tyrR – HTH-type transcriptional regulatory protein TyrR in Escherichia coli

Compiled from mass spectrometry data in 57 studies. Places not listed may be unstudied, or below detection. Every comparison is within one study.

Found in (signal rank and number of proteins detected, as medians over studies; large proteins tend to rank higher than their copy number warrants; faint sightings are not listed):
cultured cells (Escherichia coli with Escherichia virus T7)  #670 of 2700 (1 study)
cultured cells (Escherichia coli with Eggerthella lenta)  #630 of 1300 (1 study)
cultured cells  #890 of 1900 (50 studies, middle half 700 to 990)
biofilm  #1100 of 2400 (1 study)
cultured cells (Escherichia coli with Piromyces finnis)  #930 of 1600 (1 study)
cultured cells (Escherichia coli with Escherichia phage hildybeyeler)  #1200 of 2400 (1 study)

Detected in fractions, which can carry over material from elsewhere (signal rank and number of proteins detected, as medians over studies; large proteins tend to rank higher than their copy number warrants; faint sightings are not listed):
cultured cells, ribosomes  #110 of 660 (1 study)
cultured cells, protein aggregates  #340 of 2400 (1 study)
cultured cells, membrane vesicles, gradient fraction 2  #200 of 760 (1 study)
cultured cells, membrane vesicles, gradient fraction 10  #290 of 1100 (1 study)
cultured cells, membrane vesicles  #350 of 1500 (1 study)
cultured cells, membrane vesicles, gradient fraction 8  #420 of 2000 (1 study)
cultured cells, membrane vesicles, gradient fraction 11  #440 of 1900 (1 study)
cultured cells, membrane vesicles, gradient fraction 3  #460 of 1600 (1 study)
cultured cells, membrane vesicles, gradient fraction 7  #510 of 2000 (1 study)
cultured cells, membranes  #520 of 2000 (1 study)
cultured cells, soluble high molecular weight fraction  #520 of 1800 (1 study)
cultured cells, membrane vesicles, gradient fraction 4  #580 of 2000 (1 study)
cultured cells, membrane vesicles, gradient fraction 6  #590 of 2000 (1 study)

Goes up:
Escherichia coli K-12 cells growing in LB | 90 min outgrowth vs stationary phase (0 min) | 1.7× (n=2)
engineered formatotrophic Escherichia coli K4 strains carrying the mevalonate pathway plasmid | K4M* strain vs K4e parental strain, during mevalonate production | 2.2× (n=4)

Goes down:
Escherichia coli W3110 Δrha cells carrying a rhamnose-inducible expression vector, grown in LB | periplasmic hGH production (Hbp signal peptide) vs empty vector | 1.5× (n=3)
Escherichia coli K-12 MG1655 cells grown in Gutnick minimal medium and nitrogen-starved for 24 h | hfq deletion vs wild type | 1.5× (n=3)

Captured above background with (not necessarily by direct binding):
photoaffinity probe streptavidin pull-downs from Escherichia coli K-12 lysate | phosphohistidine analog probe pull-down vs methyl control probe pull-down | 6.2× (n=3)